**Proteins co-purifying with HA-tagged Gid1 from ethanol-grown baker's yeast**

When Saccharomyces cerevisiae switches from glucose to ethanol, it turns from fermentation to respiration and gluconeogenesis. The GID ubiquitin ligase helps reshape its metabolic enzymes during such transitions. HA-tagged Gid1 (Vid30), a scaffold subunit of GID, was immunoprecipitated from ethanol-grown cells and compared with anti-HA pull-downs from untagged cells on ethanol.

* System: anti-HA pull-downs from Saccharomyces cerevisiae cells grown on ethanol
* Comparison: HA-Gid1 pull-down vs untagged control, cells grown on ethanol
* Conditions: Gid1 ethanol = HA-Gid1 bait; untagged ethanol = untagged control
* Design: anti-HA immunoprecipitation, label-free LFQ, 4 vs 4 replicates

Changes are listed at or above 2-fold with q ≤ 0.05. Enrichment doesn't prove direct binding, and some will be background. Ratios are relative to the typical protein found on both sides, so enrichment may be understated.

Of 300 proteins compared, 10 were enriched.

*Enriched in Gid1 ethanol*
GID7 (GID complex subunit 7): 250x.

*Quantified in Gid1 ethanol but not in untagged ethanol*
VID30 (GID complex subunit 1): 4/4 replicates; GID8 (GID complex subunit 8): 4/4 replicates; VID28 (GID complex subunit 5): 4/4 replicates; FYV10 (GID complex subunit 9): 4/4 replicates; RMD5 (E3 ubiquitin-protein ligase RMD5): 4/4 replicates; GID12 (GID complex associated protein 12): 4/4 replicates; VID24 (GID complex substrate-recognition subunit 4): 4/4 replicates; YLR149C (Uncharacterized protein YLR149C): 4/4 replicates; SEC7 (ADP-ribosylation factor guanine nucleotide-exchange factor SEC7): 4/4 replicates.

The full GID core co-purifies with Gid1, including Gid7, Gid5 (Vid28), Gid8, Rmd5, Gid9 (Fyv10), Gid4 (Vid24) and Gid12. Among the enriched proteins is the uncharacterized YLR149C, which is Gid11, the putative substrate receptor that is expressed on the switch to ethanol. Sec7, an Arf exchange factor of the Golgi, has no established connection to GID.